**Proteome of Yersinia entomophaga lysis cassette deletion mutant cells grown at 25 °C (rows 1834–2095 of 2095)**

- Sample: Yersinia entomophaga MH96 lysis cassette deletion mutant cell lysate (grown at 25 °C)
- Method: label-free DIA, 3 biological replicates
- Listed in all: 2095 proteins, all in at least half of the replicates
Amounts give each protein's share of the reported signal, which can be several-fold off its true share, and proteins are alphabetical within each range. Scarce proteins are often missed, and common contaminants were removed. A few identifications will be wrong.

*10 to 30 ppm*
- argP
- ccmE
- coaE
- envZ
- fliM
- gluQ
- idnK
- leuD
- lysA
- mdtK
- nhaB
- nth
- nuoK
- PL78_00600
- PL78_00825
- PL78_00935
- PL78_00970
- PL78_01045
- PL78_01620
- PL78_01690
- PL78_02125
- PL78_02385
- PL78_03685
- PL78_03850
- PL78_03870
- PL78_03995
- PL78_04030
- PL78_04140
- PL78_04190
- PL78_04360
- PL78_04405
- PL78_04780
- PL78_05085
- PL78_05180
- PL78_05630
- PL78_05690
- PL78_05715
- PL78_05750
- PL78_05830
- PL78_06480
- PL78_06665
- PL78_06745
- PL78_07975
- PL78_08735
- PL78_09650
- PL78_09680
- PL78_09740
- PL78_09840
- PL78_10600
- PL78_10630
- PL78_10825
- PL78_11535
- PL78_11835
- PL78_11925
- PL78_11940
- PL78_12400
- PL78_12655
- PL78_12760
- PL78_13255
- PL78_13405
- PL78_13550
- PL78_14685
- PL78_14770
- PL78_14895
- PL78_14985
- PL78_15055
- PL78_15105
- PL78_15125
- PL78_15220
- PL78_15300
- PL78_15620
- PL78_15910
- PL78_16125
- PL78_16155
- PL78_16210
- PL78_16230
- PL78_16600
- PL78_16750
- PL78_16970
- PL78_17115
- PL78_17755
- PL78_17965
- PL78_18050
- PL78_18380
- PL78_18460
- PL78_18500
- PL78_18915
- PL78_19025
- PL78_19125
- potE
- sbmC
- uxaC
- yqgF

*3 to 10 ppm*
- acpS
- amiC
- ampG
- argC
- bcsA
- emrB
- feoB
- flgH
- flgI
- fliG
- fliL
- galM
- hemD
- ispD
- menD
- mltF
- mtgA
- napB
- pabB
- panZ
- PL78_00005
- PL78_00395
- PL78_00485
- PL78_00520
- PL78_00945
- PL78_00960
- PL78_01025
- PL78_01340
- PL78_01380
- PL78_01570
- PL78_01625
- PL78_01780
- PL78_01840
- PL78_02035
- PL78_02085
- PL78_02425
- PL78_02720
- PL78_02880
- PL78_02960
- PL78_03055
- PL78_03125
- PL78_03645
- PL78_03820
- PL78_04090
- PL78_04150
- PL78_04160
- PL78_04660
- PL78_04785
- PL78_04955
- PL78_05020
- PL78_05275
- PL78_05350
- PL78_05485
- PL78_05695
- PL78_05720
- PL78_05740
- PL78_06220
- PL78_06225
- PL78_06520
- PL78_06730
- PL78_07355
- PL78_07415
- PL78_07585
- PL78_07610
- PL78_08225
- PL78_08435
- PL78_08550
- PL78_08865
- PL78_08885
- PL78_09000
- PL78_09025
- PL78_09470
- PL78_09505
- PL78_09730
- PL78_10325
- PL78_10815
- PL78_10890
- PL78_12035
- PL78_12065
- PL78_12345
- PL78_12390
- PL78_12405
- PL78_12470
- PL78_13035
- PL78_13375
- PL78_13460
- PL78_13580
- PL78_13760
- PL78_13850
- PL78_14140
- PL78_14245
- PL78_14750
- PL78_14880
- PL78_14915
- PL78_14925
- PL78_14990
- PL78_14995
- PL78_15035
- PL78_15310
- PL78_15380
- PL78_15590
- PL78_15595
- PL78_15700
- PL78_15840
- PL78_15890
- PL78_16015
- PL78_16335
- PL78_16345
- PL78_16455
- PL78_16760
- PL78_16910
- PL78_16915
- PL78_16990
- PL78_17310
- PL78_17365
- PL78_17445
- PL78_17495
- PL78_17575
- PL78_17770
- PL78_18035
- PL78_18105
- PL78_18120
- PL78_18215
- PL78_18230
- PL78_18310
- PL78_18315
- PL78_18420
- PL78_18485
- PL78_18530
- PL78_18570
- PL78_19030
- PL78_19150
- plsX
- purT
- pxpA
- queG
- ravA
- rcsC
- recF
- recG
- recR
- rfaH
- ribA
- rnhA
- rnt
- rsd
- ruvB
- selO
- slyX
- smg
- tatB
- tatC
- tdcD
- tdk
- thiG
- trmL
- tus
- wecD
- zapC

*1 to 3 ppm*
- PL78_02290
- PL78_08975
- PL78_09685
- PL78_09885
- PL78_12060
- PL78_15095
- PL78_15835
- PL78_16165

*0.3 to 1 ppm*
- PL78_08875
- PL78_18690